## LOC100787194, Tryptophan--tRNA ligase, cytoplasmic, Glycine max

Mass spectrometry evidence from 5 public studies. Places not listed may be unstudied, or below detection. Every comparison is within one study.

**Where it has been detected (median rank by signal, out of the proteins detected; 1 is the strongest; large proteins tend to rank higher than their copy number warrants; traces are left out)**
root; no. 1300 of 5500 (1 study)
alternative protein food; no. 1100 of 4300 (1 study)
radicle; no. 970 of 3100 (1 study)
seed; no. 1400 of 3500 (1 study)
leaf; no. 2900 of 7200 (1 study)